## eef-1G (Probable elongation factor 1-gamma) in Caenorhabditis elegans

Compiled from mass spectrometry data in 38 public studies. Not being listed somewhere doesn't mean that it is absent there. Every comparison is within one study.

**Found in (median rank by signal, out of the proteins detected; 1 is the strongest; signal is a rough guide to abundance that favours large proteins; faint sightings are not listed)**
* germline: #19 of 720 (1 study)
* gravid adult: #43 of 3400 (1 study)
* gonad: #40 of 2500 (1 study)
* whole animal: #56 of 4700 (4 studies, 36 to 150)
* intestine: #46 of 2100 (1 study)
* larva: #61 of 3300 (1 study)
* L4 larva: #87 of 3800 (2 studies, 65 to 110)
* whole body: #99 of 4700 (11 studies, middle half 86 to 110)
* young adult: #93 of 3000 (4 studies, 69 to 180)
* whole organism: #120 of 3800 (7 studies, 80 to 190)
* adult worm: #100 of 2100 (1 study)
* dauer larva: #140 of 3100 (1 study)
* whole body (Caenorhabditis elegans with Salmonella enterica): #110 of 320 (1 study)
* whole worm: #280 of 1400 (1 study)
* embryo: #430 of 1900 (1 study)

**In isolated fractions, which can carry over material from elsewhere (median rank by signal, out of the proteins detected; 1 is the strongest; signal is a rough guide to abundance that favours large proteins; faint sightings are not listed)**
* L4 larva, mitochondria: #130 of 5900 (1 study)
* whole animal, insoluble fraction: #120 of 3900 (1 study)
* larva, soluble fraction: #66 of 790 (1 study)
* whole-animal lysate, insoluble fraction: #120 of 2700 (1 study)
* whole animal, polysomes: #150 of 2900 (1 study)
* whole-animal lysate, soluble fraction: #220 of 4000 (1 study)

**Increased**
* L3 larvae (exiting dauer) vs dauer larvae — whole daf-2(e1370) mutant Caenorhabditis elegans larvae — 2.2× (n=3)

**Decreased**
* adult day 10 vs adult day 1 — single whole adult Caenorhabditis elegans worms — 2.3× (n=10)
* adult day 5 vs adult day 1 — single whole adult Caenorhabditis elegans worms — 1.8× (n=11)
* day 6 vs day 0, wild type — insoluble protein aggregates from Caenorhabditis elegans — 1.7× (n=3)
* day 15 vs day 1 of adulthood, wild type — whole adult C. elegans worms — 2× (n=4)
* adult day 12 vs adult day 2, both control RNAi — whole adult Caenorhabditis elegans worms fed E. coli HT115 — 1.7× (n=5)

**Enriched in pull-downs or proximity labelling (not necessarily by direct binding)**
* telomeric DNA (TTAGGC)n pull-down vs control DNA (AGGTCA)n pull-down — biotinylated DNA pull-downs from nuclear-enriched extracts of gravid adult Caenorhabditis elegans — 2.3× (n=8, technical repeats)
* ENDU-2::EGFP pull-down vs control pull-down — anti-GFP immunoprecipitates from Caenorhabditis elegans animals — 3.1× (n=2)